Title: Cytospin-A (I79_012121), Cricetulus griseus [G3HMZ1]

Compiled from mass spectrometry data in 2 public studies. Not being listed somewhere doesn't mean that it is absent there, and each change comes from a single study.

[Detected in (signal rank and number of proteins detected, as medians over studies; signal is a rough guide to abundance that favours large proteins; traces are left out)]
- CHO-K1GS cells — no. 1500 of 4700 (1 study)
- CHO-K1 cells — no. 1700 of 5000 (2 studies, 1100 to 2300)

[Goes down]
- stationary phase (168 h) vs exponential growth phase (96 h), in non-antibody-producing CHO-K1GS cells grown in shake-flask culture: 1.5-fold (n=4)